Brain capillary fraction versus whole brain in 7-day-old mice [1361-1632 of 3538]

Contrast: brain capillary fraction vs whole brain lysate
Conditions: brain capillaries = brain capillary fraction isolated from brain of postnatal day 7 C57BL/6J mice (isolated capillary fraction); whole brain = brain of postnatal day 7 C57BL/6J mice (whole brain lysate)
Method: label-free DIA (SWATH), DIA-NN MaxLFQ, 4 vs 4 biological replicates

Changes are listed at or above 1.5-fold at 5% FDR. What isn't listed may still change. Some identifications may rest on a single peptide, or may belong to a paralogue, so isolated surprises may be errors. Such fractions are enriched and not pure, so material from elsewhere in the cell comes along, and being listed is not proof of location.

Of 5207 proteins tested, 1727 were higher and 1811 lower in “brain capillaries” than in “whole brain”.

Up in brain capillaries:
Nsa2 (Ribosome biogenesis protein NSA2 homolog)	3.4x, 4/4 agree
Heatr1 (HEAT repeat-containing protein 1)	3.4x, 4/4 agree
Banf1 (Barrier-to-autointegration factor)	3.3x, 4/4 agree
Nolc1 (Nucleolar and coiled-body phosphoprotein 1)	3.3x, 4/4 agree
Zc3h18 (Zinc finger CCCH domain-containing protein 18)	3.3x, 4/4 agree
Etfdh (Electron transfer flavoprotein-ubiquinone oxidoreductase, mitochondrial)	3.3x, 4/4 agree
Dennd4c (DENN domain-containing protein 4C)	3.3x, 4/4 agree
Ints8 (Integrator complex subunit 8)	3.3x, 4/4 agree
Mybbp1a (Myb-binding protein 1A)	3.3x, 4/4 agree
Pdia5 (Protein disulfide-isomerase A5)	3.3x, 4/4 agree
Krr1 (KRR1 small subunit processome component homolog)	3.3x, 4/4 agree
Wdr43 (WD repeat-containing protein 43)	3.3x, 4/4 agree
Ppig (Peptidyl-prolyl cis-trans isomerase G)	3.3x, 4/4 agree
Sidt2 (SID1 transmembrane family member 2)	3.3x, 4/4 agree
Ctcf (Transcriptional repressor CTCF)	3.3x, 4/4 agree
Nat10 (RNA cytidine acetyltransferase)	3.3x, 4/4 agree
Wiz (Protein Wiz)	3.3x, 4/4 agree
Ahctf1 (Protein ELYS)	3.3x, 4/4 agree
Kcnj13 (Inward rectifier potassium channel 13)	3.3x, 4/4 agree
Gipc1 (PDZ domain-containing protein GIPC1)	3.3x, 4/4 agree
Nr2f1 (COUP transcription factor 1)	3.3x, 4/4 agree
Lef1/Tcf7/Tcf7l2/… (Lymphoid enhancer-binding factor 1)	3.3x, 4/4 agree
Taf15 (TAF15 RNA polymerase II, TATA box binding protein (TBP)-associated factor)	3.3x, 4/4 agree
Rbm6 (RNA-binding motif protein 6)	3.3x, 4/4 agree
Smarca4 (SWI/SNF-related matrix-associated actin-dependent regulator of chromatin subfamily A member 4)	3.2x, 4/4 agree
Slc30a7 (Zinc transporter 7)	3.2x, 4/4 agree
Poglut3 (Protein O-glucosyltransferase 3)	3.2x, 4/4 agree
Top2a/Top2b (DNA topoisomerase 2-alpha)	3.2x, 4/4 agree
Ddx27 (Probable ATP-dependent RNA helicase DDX27)	3.2x, 4/4 agree
Nup98 (Nuclear pore complex protein Nup98-Nup96)	3.2x, 4/4 agree
Cpsf3 (Cleavage and polyadenylation specificity factor subunit 3)	3.2x, 4/4 agree
Safb2 (Scaffold attachment factor B2)	3.2x, 2/2 agree
Xab2 (Pre-mRNA-splicing factor SYF1)	3.2x, 4/4 agree
Tmed4 (Transmembrane emp24 domain-containing protein 4)	3.2x, 4/4 agree
Atf1/Creb1 (Cyclic AMP-dependent transcription factor ATF-1)	3.2x, 4/4 agree
Eci1 (Enoyl-CoA delta isomerase 1, mitochondrial)	3.2x, 4/4 agree
Bacc1 (BPTF-associated chromatin complex component 1)	3.2x, 4/4 agree
Stxbp3 (Syntaxin-binding protein 3)	3.2x, 4/4 agree
Urb2 (URB2 ribosome biogenesis 2 homolog (S. cerevisiae))	3.2x, 4/4 agree
Ptprm (Receptor-type tyrosine-protein phosphatase mu)	3.2x, 4/4 agree
Adpgk (ADP-dependent glucokinase)	3.2x, 4/4 agree
Rpn2 (Dolichyl-diphosphooligosaccharide--protein glycosyltransferase subunit 2)	3.2x, 4/4 agree
Nup160 (Nuclear pore complex protein Nup160)	3.2x, 4/4 agree
Kctd12b (Potassium channel tetramerisation domain-containing 12b)	3.2x, 4/4 agree
Nfia (Nuclear factor 1 A-type)	3.2x, 4/4 agree
Cpq (Carboxypeptidase Q)	3.2x, 4/4 agree
Rad21 (Double-strand-break repair protein rad21 homolog)	3.2x, 4/4 agree
Dkc1 (H/ACA ribonucleoprotein complex subunit DKC1)	3.2x, 4/4 agree
Otud4 (OTU domain-containing protein 4)	3.2x, 4/4 agree
Naglu (Alpha-N-acetylglucosaminidase)	3.2x, 4/4 agree
Smarce1 (SWI/SNF-related matrix-associated actin-dependent regulator of chromatin subfamily E member 1)	3.1x, 4/4 agree
Sigmar1 (Sigma non-opioid intracellular receptor 1)	3.1x, 4/4 agree
Adgrl4 (Adhesion G protein-coupled receptor L4)	3.1x, 4/4 agree
Wdr33 (pre-mRNA 3' end processing protein WDR33)	3.1x, 4/4 agree
Exosc9 (Exosome complex component RRP45)	3.1x, 4/4 agree
Gabpa (GA-binding protein alpha chain)	3.1x, 4/4 agree
Rrbp1 (Ribosome-binding protein 1)	3.1x, 4/4 agree
Ddx24 (ATP-dependent RNA helicase DDX24)	3.1x, 4/4 agree
Cavin3 (Caveolae-associated protein 3)	3.1x, 4/4 agree
Ece1 (Endothelin-converting enzyme 1)	3.1x, 4/4 agree
Selenos (Selenoprotein S)	3.1x, 4/4 agree
Cd99 (CD99 antigen)	3.1x, 4/4 agree
Nrf1 (Nuclear respiratory factor 1)	3.1x, 4/4 agree
Cebpz (CCAAT/enhancer-binding protein zeta)	3.1x, 4/4 agree
Spock2 (Testican-2)	3.1x, 4/4 agree
Dad1 (Dolichyl-diphosphooligosaccharide--protein glycosyltransferase subunit DAD1)	3.1x, 4/4 agree
Rnf2 (E3 ubiquitin-protein ligase RING2)	3.1x, 4/4 agree
Tmed9 (Transmembrane emp24 domain-containing protein 9)	3.1x, 4/4 agree
Tmed1 (Transmembrane emp24 domain-containing protein 1)	3.1x, 4/4 agree
Mcur1 (Mitochondrial calcium uniporter regulator 1)	3.1x, 4/4 agree
Nup205 (Nucleoporin 205)	3.1x, 4/4 agree
Galns (N-acetylgalactosamine-6-sulfatase)	3.1x, 4/4 agree
Polr2a (DNA-directed RNA polymerase II subunit RPB1)	3.1x, 4/4 agree
Sfpq/Nono (Splicing factor, proline- and glutamine-rich)	3.1x, 4/4 agree
Mcm7 (DNA replication licensing factor MCM7)	3.1x, 4/4 agree
Sorbs1 (Sorbin and SH3 domain-containing protein 1)	3.1x, 4/4 agree
Ythdc1 (YTH domain-containing protein 1)	3.1x, 4/4 agree
Stat6 (Signal transducer and transcription activator 6)	3.1x, 4/4 agree
Ftsj3 (pre-rRNA 2'-O-ribose RNA methyltransferase FTSJ3)	3.1x, 4/4 agree
Noc2l (Nucleolar complex protein 2 homolog)	3.1x, 4/4 agree
Zc3h4 (Zinc finger CCCH domain-containing protein 4)	3.1x, 4/4 agree
Aqr (RNA helicase aquarius)	3.1x, 4/4 agree
Il6st (Interleukin-6 receptor subunit beta)	3.1x, 4/4 agree
Gnl3 (Guanine nucleotide-binding protein-like 3)	3.1x, 4/4 agree
Pds5a (Sister chromatid cohesion protein PDS5 homolog A)	3.1x, 4/4 agree
Eppk1/Plec (Epiplakin)	3.1x, 4/4 agree
Tmem214 (Transmembrane protein 214)	3.1x, 4/4 agree
Chd7 (Chromodomain-helicase-DNA-binding protein 7)	3.1x, 4/4 agree
Khdrbs1 (KH domain-containing, RNA-binding, signal transduction-associated protein 1)	3.1x, 4/4 agree
Pwp2 (Periodic tryptophan protein 2 homolog)	3x, 4/4 agree
Rbm28 (RNA-binding protein 28)	3x, 4/4 agree
Tmem43 (Transmembrane protein 43)	3x, 4/4 agree
Atp11c (Phospholipid-transporting ATPase 11C)	3x, 4/4 agree
Ilk (Scaffold protein ILK)	3x, 4/4 agree
Igf1r (Insulin-like growth factor 1 receptor)	3x, 4/4 agree
Fstl1 (Follistatin-related protein 1)	3x, 4/4 agree
Tmed3 (Transmembrane emp24 domain-containing protein 3)	3x, 4/4 agree
Des (Desmin)	3x, 4/4 agree
Nop2 (28S rRNA (cytosine-C(5))-methyltransferase)	3x, 4/4 agree
Rsl1d1 (Ribosomal L1 domain-containing protein 1)	3x, 4/4 agree
Ugt1a7 (UDP-glucuronosyltransferase 1A7)	3x, 4/4 agree
Ssr4 (Translocon-associated protein subunit delta)	3x, 4/4 agree
Phip (PH-interacting protein)	3x, 4/4 agree
Exosc1 (Exosome complex component CSL4)	3x, 4/4 agree
Lman2 (Vesicular integral-membrane protein VIP36)	3x, 4/4 agree
Sptlc1 (Serine palmitoyltransferase 1)	3x, 4/4 agree
Fbl (rRNA 2'-O-methyltransferase fibrillarin)	3x, 4/4 agree
Txlna (Alpha-taxilin)	3x, 4/4 agree
Ckap4 (Cytoskeleton-associated protein 4)	3x, 4/4 agree
Idh2 (Isocitrate dehydrogenase [NADP], mitochondrial)	3x, 4/4 agree
Lmnb1/Lmnb2/Lmna (Lamin-B1)	3x, 4/4 agree
Ddrgk1 (DDRGK domain-containing protein 1)	3x, 4/4 agree
Cobll1 (Cordon-bleu protein-like 1)	3x, 4/4 agree
Ddost (Dolichyl-diphosphooligosaccharide--protein glycosyltransferase 48 kDa subunit)	3x, 4/4 agree
Lrp8 (Low-density lipoprotein receptor-related protein 8)	3x, 4/4 agree
Taf6 (Transcription initiation factor TFIID subunit 6)	3x, 4/4 agree
Pacc1 (Proton-activated chloride channel)	3x, 4/4 agree
Sec61b (Protein transport protein Sec61 subunit beta)	3x, 4/4 agree
Nt5c3b (7-methylguanosine phosphate-specific 5'-nucleotidase)	3x, 3/3 agree
Slc31a1 (High affinity copper uptake protein 1)	3x, 4/4 agree
Macroh2a2/Macroh2a1 (Core histone macro-H2A.2)	3x, 4/4 agree
Slc44a2 (Choline transporter-like protein 2)	3x, 4/4 agree
Smpdl3a (Cyclic GMP-AMP phosphodiesterase SMPDL3A)	3x, 4/4 agree
Nol6 (Nucleolar protein 6)	3x, 4/4 agree
B4galt7 (Beta-1,4-galactosyltransferase 7)	3x, 4/4 agree
Rcc1 (Regulator of chromosome condensation)	2.9x, 4/4 agree
Decr1 (2,4-dienoyl-CoA reductase [(3E)-enoyl-CoA-producing], mitochondrial)	2.9x, 4/4 agree
Vrk3 (Serine/threonine-protein kinase VRK3)	2.9x, 4/4 agree
F13a1 (Coagulation factor XIII A chain)	2.9x, 4/4 agree
Kdelr1 (ER lumen protein-retaining receptor 1)	2.9x, 4/4 agree
Snrpe (Small nuclear ribonucleoprotein E)	2.9x, 4/4 agree
Arid1a (AT-rich interactive domain-containing protein 1A)	2.9x, 4/4 agree
Mospd2 (Motile sperm domain-containing protein 2)	2.9x, 4/4 agree
Ptgr3 (Prostaglandin reductase-3)	2.9x, 4/4 agree
Gpx8 (Probable glutathione peroxidase 8)	2.9x, 4/4 agree
Rbm26 (RNA-binding protein 26)	2.9x, 4/4 agree

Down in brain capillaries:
Fxyd7 (FXYD domain-containing ion transport regulator 7)	4.1x, 2/2 agree
Septin6 (Septin-6)	4.1x, 3/3 agree
Esd (S-formylglutathione hydrolase)	4.1x, 4/4 agree
Slc6a11 (Sodium- and chloride-dependent GABA transporter 3)	4.1x, 4/4 agree
Pitpnc1 (Cytoplasmic phosphatidylinositol transfer protein 1)	4.1x, 4/4 agree
Crip2 (Cysteine-rich protein 2)	4.1x, 4/4 agree
Abracl (Costars family protein ABRACL)	4.1x, 4/4 agree
St13 (Hsc70-interacting protein)	4.1x, 4/4 agree
Aco1 (Cytoplasmic aconitate hydratase)	4.1x, 4/4 agree
Arhgap31 (Rho GTPase-activating protein 31)	4.1x, 4/4 agree
Eif1ax (Eukaryotic translation initiation factor 1A, X-chromosomal)	4.1x, 4/4 agree
Gstm6/Gstm1 (Glutathione S-transferase Mu 6)	4.1x, 4/4 agree
Epn1 (Epsin-1)	4.1x, 2/2 agree
Atic (Bifunctional purine biosynthesis protein ATIC)	4.1x, 4/4 agree
Shroom2/Shroom4 (Protein Shroom2)	4.1x, 4/4 agree
Pals2 (Protein PALS2)	4.1x, 4/4 agree
Pepd (Xaa-Pro dipeptidase)	4.1x, 4/4 agree
Sae1 (SUMO-activating enzyme subunit 1)	4.1x, 3/3 agree
Txn (Thioredoxin)	4.1x, 4/4 agree
Micu3 (Calcium uptake protein 3, mitochondrial)	4.1x, 3/3 agree
Nptn (Neuroplastin)	4x, 4/4 agree
Ppp1r8 (Nuclear inhibitor of protein phosphatase 1)	4x, 2/2 agree
Atp6v1c1 (V-type proton ATPase subunit C 1)	4x, 4/4 agree
Dpp3 (Dipeptidyl peptidase 3)	4x, 4/4 agree
Ube2l3 (Ubiquitin-conjugating enzyme E2 L3)	4x, 4/4 agree
Pfn1 (Profilin-1)	4x, 4/4 agree
Rims1 (Regulating synaptic membrane exocytosis protein 1)	4x, 4/4 agree
Myo5a (Unconventional myosin-Va)	4x, 4/4 agree
Nans (N-acetylneuraminate-9-phosphate synthase)	4x, 4/4 agree
Gng2 (Guanine nucleotide-binding protein G(I)/G(S)/G(O) subunit gamma-2)	4x, 4/4 agree
Atp9a (Probable phospholipid-transporting ATPase IIA)	4x, 4/4 agree
Kif3b (Kinesin-like protein KIF3B)	4x, 3/3 agree
Mthfd1 (C-1-tetrahydrofolate synthase, cytoplasmic)	4x, 4/4 agree
Rasa1 (RAS p21 protein activator 1)	4x, 2/2 agree
Nudc (Nuclear migration protein nudC)	3.9x, 4/4 agree
Mb21d2 (Nucleotidyltransferase MB21D2)	3.9x, 2/2 agree
Pfdn5 (Prefoldin subunit 5)	3.9x, 4/4 agree
Tbc1d24 (TBC1 domain family member 24)	3.9x, 3/3 agree
Nlgn3 (Neuroligin-3)	3.9x, 3/3 agree
Gabbr1 (Gamma-aminobutyric acid type B receptor subunit 1)	3.9x, 4/4 agree
Rac3/Rac1/Rac2 (Ras-related C3 botulinum toxin substrate 3)	3.9x, 4/4 agree
Hspbp1 (Hsp70-binding protein 1)	3.9x, 3/3 agree
Vta1 (Vacuolar protein sorting-associated protein VTA1 homolog)	3.9x, 4/4 agree
Cpne5/Cpne8 (Copine-5)	3.9x, 4/4 agree
Grm3 (Metabotropic glutamate receptor 3)	3.9x, 4/4 agree
Pitpnm1 (Membrane-associated phosphatidylinositol transfer protein 1)	3.9x, 4/4 agree
Park7 (Parkinson disease protein 7 homolog)	3.9x, 4/4 agree
Nfasc (Neurofascin)	3.9x, 3/3 agree
Ubqln2 (Ubiquilin-2)	3.9x, 4/4 agree
Armh3 (Armadillo-like helical domain-containing protein 3)	3.9x, 2/2 agree
Dnm1l (Dynamin-1-like protein)	3.9x, 4/4 agree
Eif5 (Eukaryotic translation initiation factor 5)	3.9x, 4/4 agree
Glo1 (Lactoylglutathione lyase)	3.9x, 4/4 agree
Grm2/Grm3 (Metabotropic glutamate receptor 2)	3.9x, 4/4 agree
Lrch2 (Leucine-rich repeat and calponin homology domain-containing protein 2)	3.8x, 3/3 agree
Gnaq (Guanine nucleotide-binding protein G(q) subunit alpha)	3.8x, 4/4 agree
Akr1a1 (Aldo-keto reductase family 1 member A1)	3.8x, 4/4 agree
Taldo1 (Transaldolase)	3.8x, 4/4 agree
Wars1 (Tryptophan--tRNA ligase, cytoplasmic)	3.8x, 4/4 agree
Rras2 (Ras-related protein R-Ras2)	3.8x, 4/4 agree
Cadm4 (Cell adhesion molecule 4)	3.8x, 4/4 agree
Vps26b (Vacuolar protein sorting-associated protein 26B)	3.8x, 4/4 agree
Ube2i (SUMO-conjugating enzyme UBC9)	3.8x, 4/4 agree
Sgta (Small glutamine-rich tetratricopeptide repeat-containing protein alpha)	3.8x, 4/4 agree
Ppp2cb/Ppp2ca (Serine/threonine-protein phosphatase 2A catalytic subunit beta isoform)	3.8x, 4/4 agree
Klc2/Klc4 (Kinesin light chain 2)	3.8x, 4/4 agree
Necap1 (Adaptin ear-binding coat-associated protein 1)	3.8x, 4/4 agree
Rhob/Rhoc/Rhoa (Rho-related GTP-binding protein RhoB)	3.8x, 4/4 agree
Xpnpep1 (Xaa-Pro aminopeptidase 1)	3.8x, 4/4 agree
Itgb8 (Integrin beta-8)	3.8x, 2/2 agree
Vat1 (Synaptic vesicle membrane protein VAT-1 homolog)	3.8x, 4/4 agree
Celf1/Celf2 (CUGBP Elav-like family member 1)	3.7x, 4/4 agree
Kif21b (Kinesin-like protein KIF21B)	3.7x, 4/4 agree
Cpne7 (Copine-7)	3.7x, 2/2 agree
Klc1 (Kinesin light chain 1)	3.7x, 4/4 agree
Tubb4b/Tubb5/Tubb4a (Tubulin beta-4B chain)	3.7x, 4/4 agree
Nras/Kras/Hras (GTPase NRas)	3.7x, 4/4 agree
Ass1 (Argininosuccinate synthase)	3.7x, 2/2 agree
Atp6v1e1 (V-type proton ATPase subunit E 1)	3.7x, 4/4 agree
Ipo5 (Importin-5)	3.7x, 4/4 agree
Rwdd1 (RWD domain-containing protein 1)	3.7x, 2/2 agree
Cluh (Clustered mitochondria protein homolog)	3.7x, 3/3 agree
Slc2a3 (Solute carrier family 2, facilitated glucose transporter member 3)	3.7x, 4/4 agree
Naa20 (N-alpha-acetyltransferase 20)	3.7x, 2/2 agree
Prkce (Protein kinase C epsilon type)	3.7x, 4/4 agree
Pfkl (ATP-dependent 6-phosphofructokinase, liver type)	3.7x, 4/4 agree
Sirpa (Tyrosine-protein phosphatase non-receptor type substrate 1)	3.7x, 4/4 agree
Gpd1l (Glycerol-3-phosphate dehydrogenase 1-like protein)	3.7x, 4/4 agree
Tnc (Tenascin)	3.6x, 4/4 agree
Atp6v1a (V-type proton ATPase catalytic subunit A)	3.6x, 4/4 agree
Sybu (Syntabulin)	3.6x, 2/2 agree
Nos1 (Nitric oxide synthase 1)	3.6x, 2/2 agree
Atp6v1b2 (V-type proton ATPase subunit B, brain isoform)	3.6x, 4/4 agree
Ampd3 (AMP deaminase 3)	3.6x, 2/2 agree
Ppfia3 (Liprin-alpha-3)	3.6x, 4/4 agree
Mapk3 (Mitogen-activated protein kinase 3)	3.6x, 4/4 agree
Grb2 (Growth factor receptor-bound protein 2)	3.6x, 4/4 agree
Ppm1e (Protein phosphatase 1E)	3.6x, 4/4 agree
Psmb5 (Proteasome subunit beta type-5)	3.6x, 4/4 agree
Pramel15 (PRAME-like 15)	3.6x, 2/2 agree
Mapk9 (Mitogen-activated protein kinase 9)	3.6x, 3/3 agree
Ttll12 (Tubulin--tyrosine ligase-like protein 12)	3.6x, 3/3 agree
Arhgdia (Rho GDP-dissociation inhibitor 1)	3.6x, 4/4 agree
Ndrg2 (Protein NDRG2)	3.6x, 4/4 agree
Ckap5 (Cytoskeleton-associated protein 5)	3.6x, 4/4 agree
Rhof (Rho-related GTP-binding protein RhoF)	3.6x, 4/4 agree
Cops5 (COP9 signalosome complex subunit 5)	3.6x, 4/4 agree
Syn2 (Synapsin-2)	3.6x, 4/4 agree
Gyg1 (Glycogenin-1)	3.6x, 3/3 agree
Tcea1 (Transcription elongation factor A protein 1)	3.6x, 2/2 agree
Homer1 (Homer protein homolog 1)	3.6x, 3/3 agree
Cap1/Cap2 (Adenylyl cyclase-associated protein 1)	3.6x, 4/4 agree
Grin2b (Glutamate receptor ionotropic, NMDA 2B)	3.5x, 4/4 agree
Pak1/Pak3/Pak2 (Serine/threonine-protein kinase PAK 1)	3.5x, 4/4 agree
Pacs1 (Phosphofurin acidic cluster sorting protein 1)	3.5x, 4/4 agree
Comtd1 (Catechol O-methyltransferase domain-containing protein 1)	3.5x, 4/4 agree
Cask (Peripheral plasma membrane protein CASK)	3.5x, 4/4 agree
Cndp2 (Cytosolic non-specific dipeptidase)	3.5x, 4/4 agree
Fbxo45 (F-box/SPRY domain-containing protein 1)	3.5x, 2/2 agree
Xpot (Exportin-T)	3.5x, 2/2 agree
Agap2 (Arf-GAP with GTPase, ANK repeat and PH domain-containing protein 2)	3.5x, 3/3 agree
Dynll1 (Dynein light chain 1, cytoplasmic)	3.5x, 4/4 agree
RO60 (RNA-binding protein Ro60)	3.5x, 4/4 agree
Prkcg (Protein kinase C gamma type)	3.5x, 4/4 agree
Kif2a (Kinesin-like protein KIF2A)	3.5x, 4/4 agree
Nrdc (Nardilysin)	3.5x, 4/4 agree
Ube2m (NEDD8-conjugating enzyme Ubc12)	3.5x, 4/4 agree
Gfus (GDP-L-fucose synthase)	3.5x, 2/2 agree
Adgrl3 (Adhesion G protein-coupled receptor L3)	3.5x, 4/4 agree
Impact (Protein IMPACT)	3.5x, 2/2 agree
Slc25a22/Slc25a18 (Mitochondrial glutamate carrier 1)	3.5x, 4/4 agree
Slc6a17 (Sodium-dependent neutral amino acid transporter SLC6A17)	3.5x, 3/3 agree
Ugp2 (UTP--glucose-1-phosphate uridylyltransferase)	3.5x, 4/4 agree
Epm2aip1 (EPM2A-interacting protein 1)	3.5x, 4/4 agree
Nova2/Nova1 (RNA-binding protein Nova-2)	3.5x, 4/4 agree
Pfdn6 (Prefoldin subunit 6)	3.5x, 4/4 agree